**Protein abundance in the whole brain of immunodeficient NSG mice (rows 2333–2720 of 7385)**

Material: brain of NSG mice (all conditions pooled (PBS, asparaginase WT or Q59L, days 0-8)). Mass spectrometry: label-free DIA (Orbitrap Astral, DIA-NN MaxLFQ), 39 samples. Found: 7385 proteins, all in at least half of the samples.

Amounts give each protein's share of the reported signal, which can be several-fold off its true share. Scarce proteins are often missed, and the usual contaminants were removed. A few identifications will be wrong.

gene_name	name	abundance (ppm)	detected_in
Mlycd	Malonyl-CoA decarboxylase, mitochondrial	57	39/39
Timm29	Mitochondrial import inner membrane translocase subunit Tim29	57	39/39
Carmil2	Capping protein, Arp2/3 and myosin-I linker protein 2	57	39/39
Lgi2	Leucine-rich repeat LGI family member 2	57	39/39
Arhgap26	Rho GTPase-activating protein 26	57	39/39
Fntb	Protein farnesyltransferase subunit beta	57	39/39
Ide	Insulin-degrading enzyme	57	39/39
Itgb1	Integrin beta-1	57	39/39
Zc2hc1a	Zinc finger C2HC domain-containing protein 1A	57	39/39
Arpin	Arpin	57	39/39
Lrrc40	Leucine-rich repeat-containing protein 40	57	39/39
Elavl2	ELAV-like protein 2	57	39/39
Spart	Spartin	57	39/39
Pigs	GPI-anchor transamidase component PIGS	57	39/39
Rab12	Ras-related protein Rab-12	57	39/39
Scyl2	SCY1-like protein 2	57	39/39
Ecsit	Evolutionarily conserved signaling intermediate in Toll pathway, mitochondrial	57	39/39
Wdr54	WD repeat-containing protein 54	57	39/39
Grm4	Metabotropic glutamate receptor 4	57	39/39
Mix23	Protein MIX23	57	39/39
Nrxn2	Neurexin-2	57	39/39
Ldah	Lipid droplet-associated hydrolase	57	39/39
Isca1	Iron-sulfur cluster assembly 1 homolog, mitochondrial	57	39/39
Idi1	Isopentenyl-diphosphate Delta-isomerase 1	57	39/39
Lmo7	LIM domain only 7	57	39/39
Elmo1	Engulfment and cell motility protein 1	57	39/39
Supt16h	FACT complex subunit SPT16	57	39/39
Adprh	ADP-ribosylhydrolase ARH1	57	39/39
Dpp7	Dipeptidyl peptidase 2	57	39/39
Tmcc3	Transmembrane and coiled-coil domain protein 3	57	36/39
Tmt1a	Methyltransferase like 7A1	57	39/39
Aldh3b1	Aldehyde dehydrogenase family 3 member B1	57	39/39
Slc25a25	Mitochondrial adenyl nucleotide antiporter SLC25A25	57	39/39
Acss1	Acetyl-coenzyme A synthetase 2-like, mitochondrial	56	39/39
Snap23	Synaptosomal-associated protein 23	56	39/39
Mecr	Enoyl-[acyl-carrier-protein] reductase, mitochondrial	56	39/39
Ptpra	Receptor-type tyrosine-protein phosphatase alpha	56	39/39
Ist1	IST1 homolog	56	39/39
Dnttip1	Deoxynucleotidyltransferase terminal-interacting protein 1	56	32/39
Pfkfb2	6-phosphofructo-2-kinase/fructose-2,6-bisphosphatase 2	56	39/39
Prkag1	5'-AMP-activated protein kinase subunit gamma-1	56	39/39
Osbpl8	Oxysterol-binding protein-related protein 8	56	39/39
Nudcd2	NudC domain-containing protein 2	56	27/39
Abcf2	ATP-binding cassette sub-family F member 2	56	39/39
Mapk8ip3	C-Jun-amino-terminal kinase-interacting protein 3	56	39/39
Rer1	Protein RER1	56	39/39
Prepl	Prolyl endopeptidase-like	56	39/39
Rbm8a	RNA-binding protein 8A	56	39/39
Pgm3	Phosphoacetylglucosamine mutase	56	39/39
Adcy5	Adenylate cyclase type 5	56	39/39
Tomm34	Mitochondrial import receptor subunit TOM34	56	39/39
Ufd1	Ubiquitin recognition factor in ER-associated degradation protein 1	56	39/39
Mtfr1l	Mitochondrial fission regulator 1-like	56	39/39
Cryzl1	Quinone oxidoreductase-like protein 1	56	39/39
Gcc2	GRIP and coiled-coil domain-containing protein 2	56	39/39
Kcnc3	Voltage-gated potassium channel KCNC3	56	39/39
Cpox	Oxygen-dependent coproporphyrinogen-III oxidase, mitochondrial	56	39/39
Smyd5	Protein-lysine N-trimethyltransferase SMYD5	56	39/39
Gfm1	Elongation factor G, mitochondrial	56	39/39
Srrt	Serrate RNA effector molecule homolog	56	39/39
Tfrc	Transferrin receptor protein 1	56	39/39
Unc13a	Protein unc-13 homolog A	56	39/39
Wnk1	Serine/threonine-protein kinase WNK1	56	39/39
Ap3s1	AP-3 complex subunit sigma-1	55	39/39
Rfk	Riboflavin kinase	55	39/39
Bnip3l	BCL2/adenovirus E1B 19 kDa protein-interacting protein 3-like	55	39/39
Fam169a	Soluble lamin-associated protein of 75 kDa	55	39/39
Sqor	Sulfide:quinone oxidoreductase, mitochondrial	55	39/39
Clns1a	Methylosome subunit pICln	55	39/39
Abhd14b	Putative protein-lysine deacylase ABHD14B	55	39/39
Dhrs7	Dehydrogenase/reductase SDR family member 7	55	39/39
Myom2	Myomesin 2	55	28/39
Mboat7	Membrane-bound acylglycerophosphatidylinositol O-acyltransferase MBOAT7	55	39/39
Acbd6	Acyl-CoA-binding domain-containing protein 6	55	39/39
Sec11a	Signal peptidase complex catalytic subunit SEC11A	55	39/39
Srsf10	Serine/arginine-rich splicing factor 10	55	39/39
Clcn3	H(+)/Cl(-) exchange transporter 3	55	39/39
Osbpl2	Oxysterol-binding protein-related protein 2	55	39/39
Shmt2	Serine hydroxymethyltransferase, mitochondrial	55	39/39
Adgrl1	Adhesion G protein-coupled receptor L1	55	39/39
Kcnq2	Potassium voltage-gated channel subfamily KQT member 2	55	39/39
Cp	Ceruloplasmin	55	39/39
Stk39	STE20/SPS1-related proline-alanine-rich protein kinase	55	39/39
Stk24	Serine/threonine-protein kinase 24	55	39/39
Pakap	PALM2-AKAP2 fusion protein	55	39/39
Ppp1r12c	Protein phosphatase 1 regulatory subunit 12C	55	39/39
Hnrnpab	Heterogeneous nuclear ribonucleoprotein A/B	55	39/39
Fam81a	Protein FAM81A	55	32/39
Rimbp2	RIMS-binding protein 2	55	39/39
Sf3a3	Splicing factor 3A subunit 3	55	39/39
Ppm1e	Protein phosphatase 1E	55	39/39
Plin3	Perilipin-3	55	39/39
Nck1	SH2/SH3 adapter protein Nck1	55	39/39
Supv3l1	ATP-dependent RNA helicase SUPV3L1, mitochondrial	54	39/39
Chp1	Calcineurin B homologous protein 1	54	39/39
Psd	PH and SEC7 domain-containing protein 1	54	39/39
Trappc1	Trafficking protein particle complex subunit 1	54	39/39
Vps28	Vacuolar protein sorting-associated protein 28 homolog	54	39/39
Ptp4a2	Protein tyrosine phosphatase type IVA 2	54	39/39
Lpcat4	Lysophospholipid acyltransferase LPCAT4	54	39/39
S1pr1	Sphingosine 1-phosphate receptor 1	54	39/39
Ric8a	Chaperone Ric-8A	54	39/39
Lamtor1	Ragulator complex protein LAMTOR1	54	39/39
Rlbp1	Retinaldehyde-binding protein 1	54	39/39
Qars1	Glutamine--tRNA ligase	54	39/39
Anxa2	Annexin A2	54	39/39
Rbm39	RNA-binding protein 39	54	39/39
Jagn1	Protein jagunal homolog 1	54	39/39
Pdpr	Pyruvate dehydrogenase phosphatase regulatory subunit, mitochondrial	54	39/39
Nenf	Neudesin	54	39/39
Bax	Apoptosis regulator BAX	54	39/39
Dgkh	Diacylglycerol kinase eta	54	39/39
Cacng8	Voltage-dependent calcium channel gamma-8 subunit	54	39/39
Gucy1a2	Guanylate cyclase soluble subunit alpha-2	54	39/39
Ggt7	Glutathione hydrolase 7	54	39/39
Itga2b	Integrin alpha-IIb	54	38/39
Stk32c	Serine/threonine-protein kinase 32C	54	39/39
Elfn2	Protein phosphatase 1 regulatory subunit 29	54	39/39
Dusp15	Dual specificity protein phosphatase 15	53	39/39
Ranbp2	E3 SUMO-protein ligase RanBP2	53	39/39
Sec24b	SEC24 homolog B, COPII coat complex component	53	39/39
Man2c1	Alpha-mannosidase 2C1	53	39/39
Tk2	Thymidine kinase 2, mitochondrial	53	39/39
Rab2b	Ras-related protein Rab-2B	53	39/39
Fxr2	RNA-binding protein FXR2	53	39/39
Capn5	Calpain-5	53	39/39
Slk	STE20-like serine/threonine-protein kinase	53	39/39
Fry	Protein furry homolog	53	39/39
Hdac11	Histone deacetylase 11	53	39/39
Atp9a	Probable phospholipid-transporting ATPase IIA	53	39/39
Ptgr2	Prostaglandin reductase 2	53	39/39
Cetn2	Centrin-2	53	38/39
B2m	Beta-2-microglobulin	53	39/39
Ppp2r5b	Serine/threonine-protein phosphatase 2A 56 kDa regulatory subunit beta isoform	53	39/39
Ptprs	Receptor-type tyrosine-protein phosphatase S	53	39/39
Vti1b	Vesicle transport through interaction with t-SNAREs homolog 1B	53	39/39
Vamp7	Vesicle-associated membrane protein 7	53	39/39
Cald1	Caldesmon 1	53	39/39
Stx6	Syntaxin-6	53	39/39
Cab39l	Calcium-binding protein 39-like	53	39/39
Gpt	Alanine aminotransferase 1	53	39/39
Ppp1r2	Protein phosphatase inhibitor 2	52	39/39
Chtop	Chromatin target of PRMT1 protein	52	39/39
Dnaja4	DnaJ homolog subfamily A member 4	52	39/39
Tiprl	TIP41-like protein	52	39/39
Bcr	Breakpoint cluster region protein	52	39/39
Mrpl15	Large ribosomal subunit protein uL15m	52	39/39
Evl	Ena/VASP-like protein	52	39/39
Pqbp1	Polyglutamine-binding protein 1	52	39/39
Gstt3	Glutathione S-transferase theta-3	52	39/39
Faah	Fatty-acid amide hydrolase 1	52	39/39
Rab9a	Ras-related protein Rab-9A	52	39/39
Naga	Alpha-N-acetylgalactosaminidase	52	39/39
Clasp1	CLIP-associating protein 1	52	39/39
Kcnip4	Kv channel-interacting protein 4	52	39/39
Cfdp1	Craniofacial development protein 1	52	39/39
Oxsr1	Serine/threonine-protein kinase OSR1	52	39/39
Scfd1	Sec1 family domain-containing protein 1	52	39/39
Mfsd6	Major facilitator superfamily domain-containing protein 6	52	39/39
Ubxn7	UBX domain-containing protein 7	52	39/39
Taco1	Translational activator of cytochrome c oxidase 1	52	39/39
Mpdu1	Mannose-P-dolichol utilization defect 1 protein	52	39/39
Usp10	Ubiquitin carboxyl-terminal hydrolase 10	52	39/39
Adgrl3	Adhesion G protein-coupled receptor L3	52	39/39
Tmx1	Thioredoxin-related transmembrane protein 1	52	39/39
Smpd3	Sphingomyelin phosphodiesterase 3	52	39/39
Bpgm	Bisphosphoglycerate mutase	52	39/39
Hapln3	Hyaluronan and proteoglycan link protein 3	52	39/39
Sccpdh	Saccharopine dehydrogenase-like oxidoreductase	52	39/39
Arhgap32	Rho GTPase-activating protein 32	51	39/39
Slc14a1	Urea transporter 1	51	39/39
Bcas3	BCAS3 microtubule associated cell migration factor	51	39/39
Apod	Apolipoprotein D	51	39/39
Clvs2	Clavesin-2	51	39/39
Cdc42bpb	Serine/threonine-protein kinase MRCK beta	51	39/39
Hnrnpll	Heterogeneous nuclear ribonucleoprotein L-like	51	39/39
Ccdc22	Coiled-coil domain-containing protein 22	51	39/39
Dagla	Diacylglycerol lipase-alpha	51	39/39
Stt3a	Dolichyl-diphosphooligosaccharide--protein glycosyltransferase subunit STT3A	51	39/39
Son	Protein SON	51	39/39
Pde4d	3',5'-cyclic-AMP phosphodiesterase 4D	51	39/39
Hcfc1	Host cell factor 1	51	39/39
Trio	Triple functional domain protein	51	39/39
Ttc9	Tetratricopeptide repeat protein 9A	51	39/39
Mark4	MAP/microtubule affinity-regulating kinase 4	51	39/39
Exoc8	Exocyst complex component 8	51	39/39
Prkra	Interferon-inducible double-stranded RNA-dependent protein kinase activator A	51	39/39
Mms19	MMS19 nucleotide excision repair protein homolog	51	38/39
Vti1a	Vesicle transport through interaction with t-SNAREs homolog 1A	51	39/39
Copg2	Coatomer subunit gamma-2	51	39/39
Csl	Citrate synthase	51	38/39
Flii	Protein flightless-1 homolog	51	39/39
Usp8	Ubiquitin carboxyl-terminal hydrolase 8	51	39/39
Ube2q1	Ubiquitin-conjugating enzyme E2 Q1	51	39/39
Reep1	Receptor expression-enhancing protein 1	51	39/39
Cpeb4	Cytoplasmic polyadenylation element-binding protein 4	51	39/39
Clstn1	Calsyntenin-1	51	39/39
Ccdc93	Coiled-coil domain-containing protein 93	50	39/39
Gss	Glutathione synthetase	50	39/39
Apba2	Amyloid-beta A4 precursor protein-binding family A member 2	50	39/39
Mrpl50	Large ribosomal subunit protein mL50	50	39/39
Wdfy3	WD repeat and FYVE domain-containing protein 3	50	39/39
Rab33a	Ras-related protein Rab-33A	50	39/39
D430041D05Rik	RIKEN cDNA D430041D05 gene	50	39/39
Fmnl1	Formin-like protein 1	50	39/39
Tpr	Nucleoprotein TPR	50	39/39
Mical3	[F-actin]-monooxygenase MICAL3	50	39/39
Cnksr2	Connector enhancer of kinase suppressor of ras 2	50	39/39
Ppp6r3	Serine/threonine-protein phosphatase 6 regulatory subunit 3	50	39/39
Rps27	Small ribosomal subunit protein eS27	50	39/39
Tubg1	Tubulin gamma-1 chain	50	39/39
Derl1	Derlin-1	50	39/39
Gde1	Glycerophosphodiester phosphodiesterase 1	50	39/39
Cacna2d3	Voltage-dependent calcium channel subunit alpha-2/delta-3	50	39/39
Cdkn1b	Cyclin-dependent kinase inhibitor 1B	50	39/39
Nt5c2	Cytosolic purine 5'-nucleotidase	50	39/39
Commd2	COMM domain-containing protein 2	50	39/39
Hdac2	Histone deacetylase 2	50	39/39
Arhgef9	Rho guanine nucleotide exchange factor 9	50	39/39
Avl9	Late secretory pathway protein AVL9 homolog	50	39/39
Snrpa	U1 small nuclear ribonucleoprotein A	50	39/39
Ajm1	Apical junction component 1 homolog	50	39/39
Pick1	PRKCA-binding protein	50	39/39
Stk25	Serine/threonine-protein kinase 25	50	39/39
Nop56	Nucleolar protein 56	50	39/39
Hmgcs2	Hydroxymethylglutaryl-CoA synthase, mitochondrial	50	39/39
Pithd1	PITH domain-containing protein 1	50	39/39
Uba6	Ubiquitin-like modifier-activating enzyme 6	50	39/39
Dhdh	Trans-1,2-dihydrobenzene-1,2-diol dehydrogenase	50	39/39
Thumpd1	THUMP domain-containing protein 1	50	39/39
Ate1	Arginyl-tRNA--protein transferase 1	50	39/39
Vps52	Vacuolar protein sorting-associated protein 52 homolog	50	39/39
Rbp1	Retinol-binding protein 1	50	39/39
Cog6	Conserved oligomeric Golgi complex subunit 6	50	39/39
Dock9	Dedicator of cytokinesis protein 9	50	39/39
Thtpa	Thiamine-triphosphatase	50	39/39
Fbxo22	F-box only protein 22	49	39/39
Ttc19	Tetratricopeptide repeat protein 19, mitochondrial	49	39/39
Anxa4	Annexin A4	49	39/39
Dpm1	Dolichol-phosphate mannosyltransferase subunit 1	49	39/39
Fibp	Acidic fibroblast growth factor intracellular-binding protein	49	39/39
Vps11	Vacuolar protein sorting-associated protein 11 homolog	49	39/39
Slc6a9	Sodium- and chloride-dependent glycine transporter 1	49	39/39
Slc38a1	Sodium-coupled neutral amino acid symporter 1	49	37/39
Sco1	Protein SCO1 homolog, mitochondrial	49	38/39
Arsb	Arylsulfatase B	49	39/39
Stx16	Syntaxin-16	49	39/39
Ddx42	ATP-dependent RNA helicase DDX42	49	39/39
Gcn1	Stalled ribosome sensor GCN1	49	39/39
Ubfd1	Ubiquitin domain-containing protein UBFD1	49	39/39
Snrk	SNF-related serine/threonine-protein kinase	49	39/39
Nhlrc2	NHL repeat-containing protein 2	49	39/39
Ildr2	Immunoglobulin-like domain-containing receptor 2	49	37/39
Nedd4l	E3 ubiquitin-protein ligase NEDD4-like	49	39/39
Plcg1	1-phosphatidylinositol 4,5-bisphosphate phosphodiesterase gamma-1	49	39/39
Mien1	Migration and invasion enhancer 1	49	39/39
Gtf2i	General transcription factor II-I	49	39/39
Dpp8	Dipeptidyl peptidase 8	49	39/39
Gc	Vitamin D-binding protein	49	39/39
Gar1	H/ACA ribonucleoprotein complex subunit 1	49	39/39
Armt1	Damage-control phosphatase ARMT1	49	39/39
Top1	DNA topoisomerase 1	49	39/39
Efr3a	Protein EFR3 homolog A	49	39/39
Neb	Nebulin	49	34/39
Nudt5	ADP-sugar pyrophosphatase	49	39/39
Rrbp1	Ribosome-binding protein 1	49	39/39
Cavin1	Caveolae-associated protein 1	49	39/39
Gstt1	Glutathione S-transferase theta-1	49	39/39
Pitrm1	Presequence protease, mitochondrial	49	39/39
Agfg2	Arf-GAP domain and FG repeat-containing protein 2	49	39/39
Pptc7	Protein phosphatase PTC7 homolog	49	39/39
Dmd	Dystrophin	49	39/39
Plgrkt	Plasminogen receptor (KT)	49	39/39
Nudt9	ADP-ribose pyrophosphatase, mitochondrial	49	39/39
Arhgap21	Rho GTPase-activating protein 21	49	39/39
Acox1	Peroxisomal acyl-coenzyme A oxidase 1	49	39/39
Vtn	Vitronectin	49	39/39
Cenpv	Centromere protein V	49	39/39
Oga	Protein O-GlcNAcase	48	39/39
Tinagl1	Tubulointerstitial nephritis antigen-like	48	39/39
Drg1	Developmentally-regulated GTP-binding protein 1	48	39/39
Tmed2	Transmembrane emp24 domain-containing protein 2	48	39/39
Fth1	Ferritin heavy chain	48	39/39
Diaph1	Protein diaphanous homolog 1	48	39/39
Urod	Uroporphyrinogen decarboxylase	48	39/39
Srp68	Signal recognition particle subunit SRP68	48	39/39
Cox7a1	Cytochrome c oxidase subunit 7A1, mitochondrial	48	39/39
Borcs5	BLOC-1-related complex subunit 5	48	39/39
Srgap2	SLIT-ROBO Rho GTPase-activating protein 2	48	39/39
Q8WUR0	Protein C19orf12 homolog	48	39/39
Nos1	Nitric oxide synthase 1	48	39/39
Kyat1	Kynurenine--oxoglutarate transaminase 1	48	39/39
Dglucy	D-glutamate cyclase, mitochondrial	48	39/39
Apoa2	Apolipoprotein A-II	48	39/39
Wdr46	WD repeat-containing protein 46	48	25/39
Fbxo41	F-box only protein 41	48	39/39
Abcf1	ATP-binding cassette sub-family F member 1	48	39/39
Katnal1	Katanin p60 ATPase-containing subunit A-like 1	48	39/39
Dctn6	Dynactin subunit 6	48	39/39
Dpy19l1	Protein C-mannosyl-transferase DPY19L1	48	39/39
Reps1	RalBP1-associated Eps domain-containing protein 1	48	39/39
Orm1	Alpha-1-acid glycoprotein 1	48	39/39
Hip1r	Huntingtin-interacting protein 1-related protein	48	39/39
Ube2e2	Ubiquitin-conjugating enzyme E2 E2	48	39/39
Actr1b	Beta-centractin	48	39/39
Dgkb	Diacylglycerol kinase beta	48	39/39
Thnsl1	Threonine synthase-like 1	48	39/39
Camkk1	Calcium/calmodulin-dependent protein kinase kinase 1	48	39/39
Dmac2l	ATP synthase subunit s, mitochondrial	48	39/39
Hcfc2	Host cell factor 2	48	39/39
Exoc1	Exocyst complex component 1	48	39/39
Dhrs7b	Dehydrogenase/reductase SDR family member 7B	48	39/39
Smndc1	Survival of motor neuron-related-splicing factor 30	48	37/39
Trim32	E3 ubiquitin-protein ligase TRIM32	48	39/39
Ppp6c	Serine/threonine-protein phosphatase 6 catalytic subunit	48	39/39
Tenm4	Teneurin-4	48	39/39
Ttc39c	Tetratricopeptide repeat protein 39C	48	39/39
Mob4	MOB-like protein phocein	48	37/39
Msh2	DNA mismatch repair protein Msh2	48	38/39
Chchd6	MICOS complex subunit Mic25	48	39/39
Rptor	Regulatory-associated protein of mTOR	48	39/39
Acsf3	Malonate--CoA ligase ACSF3, mitochondrial	48	39/39
Lsm4	U6 snRNA-associated Sm-like protein LSm4	48	39/39
Acin1	Apoptotic chromatin condensation inducer in the nucleus	48	39/39
Letmd1	LETM1 domain-containing protein 1	48	39/39
Evpl	Envoplakin	48	37/39
Ckap4	Cytoskeleton-associated protein 4	47	39/39
Pih1d1	PIH1 domain-containing protein 1	47	39/39
Ppp2r2d	Serine/threonine-protein phosphatase 2A 55 kDa regulatory subunit B delta isoform	47	39/39
Rasa3	Ras GTPase-activating protein 3	47	39/39
Vps37c	Vacuolar protein sorting-associated protein 37C	47	39/39
Tnpo3	Transportin-3	47	39/39
Adgrb1	Adhesion G protein-coupled receptor B1	47	39/39
Mccc1	Methylcrotonoyl-CoA carboxylase subunit alpha, mitochondrial	47	39/39
Map6d1	MAP6 domain-containing protein 1	47	39/39
Cdk14	Cyclin-dependent kinase 14	47	39/39
Unc119b	Protein unc-119 homolog B	47	39/39
Aspscr1	Tether containing UBX domain for GLUT4	47	39/39
Nrdc	Nardilysin	47	39/39
Scarb2	Lysosome membrane protein 2	47	39/39
Hnmt	Histamine N-methyltransferase	47	39/39
Prkaa2	5'-AMP-activated protein kinase catalytic subunit alpha-2	47	39/39
Appl2	DCC-interacting protein 13-beta	47	39/39
Rps20	Small ribosomal subunit protein uS10	47	39/39
Lysmd2	LysM and putative peptidoglycan-binding domain-containing protein 2	47	39/39
Tmem43	Transmembrane protein 43	47	38/39
Nup98	Nuclear pore complex protein Nup98-Nup96	47	39/39
Dock4	Dedicator of cytokinesis protein 4	47	39/39
Extl2	Exostosin-like 2	47	39/39
Ppp6r1	Serine/threonine-protein phosphatase 6 regulatory subunit 1	47	39/39
Pls1	Plastin-1	47	39/39
Aacs	Acetoacetyl-CoA synthetase	47	39/39
Pir	Pirin	47	39/39
Arhgap29	Rho GTPase-activating protein 29	47	25/39
Lztfl1	Leucine zipper transcription factor-like protein 1	47	39/39
Tf	Serotransferrin	47	39/39
Slc9a1	Sodium/hydrogen exchanger 1	46	39/39
Glyr1	Cytokine-like nuclear factor N-PAC	46	39/39
Dpy30	Protein dpy-30 homolog	46	39/39
Aldh3a1	Aldehyde dehydrogenase, dimeric NADP-preferring	46	20/39
Etf1	Eukaryotic peptide chain release factor subunit 1	46	39/39
H1-1	Histone H1.1	46	39/39
Wdr77	Methylosome protein WDR77	46	39/39
Svop	Synaptic vesicle 2-related protein	46	39/39
Mvp	Major vault protein	46	39/39
Eif5b	Eukaryotic translation initiation factor 5B	46	39/39
RtcA	RNA 3'-terminal phosphate cyclase	46	39/39
Stt3b	Dolichyl-diphosphooligosaccharide--protein glycosyltransferase subunit STT3B	46	39/39
Kcnc1	Voltage-gated potassium channel KCNC1	46	39/39
Eml4	Echinoderm microtubule-associated protein-like 4	46	39/39
Mrpl21	Large ribosomal subunit protein bL21m	46	39/39
Zyg11b	Protein zyg-11 homolog B	46	39/39
Parp1	Poly [ADP-ribose] polymerase 1	46	39/39
Rufy1	RUN and FYVE domain-containing protein 1	46	39/39
Flnc	Filamin-C	46	39/39
Lpgat1	Acyl-CoA:lysophosphatidylglycerol acyltransferase 1	46	39/39
Mrpl10	Large ribosomal subunit protein uL10m	46	39/39
Sec13	Protein SEC13 homolog	46	39/39
Acbd3	Golgi resident protein GCP60	46	39/39
Pnn	Pinin	46	39/39
Akap1	A-kinase anchor protein 1, mitochondrial	46	39/39
Ptpn23	Tyrosine-protein phosphatase non-receptor type 23	46	39/39
Srp54	Signal recognition particle subunit SRP54	46	39/39
Atxn2l	Ataxin-2-like protein	46	39/39
Msi2	RNA-binding protein Musashi homolog 2	46	39/39
Bnip1	Vesicle transport protein SEC20	46	38/39
Tnc	Tenascin	46	39/39
Prrc2c	Protein PRRC2C	46	39/39